**TAPBP TAP binding protein in Chlorocebus sabaeus**

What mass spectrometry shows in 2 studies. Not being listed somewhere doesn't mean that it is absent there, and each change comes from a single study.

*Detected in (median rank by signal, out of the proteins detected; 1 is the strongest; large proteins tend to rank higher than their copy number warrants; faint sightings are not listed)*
COS-7 cells | no. 1800 of 7900 (1 study)
Vero E6 cells | no. 2400 of 6100 (1 study)
Vero E6 cells (Chlorocebus sabaeus with Severe acute respiratory syndrome coronavirus 2) | no. 2500 of 6100 (1 study)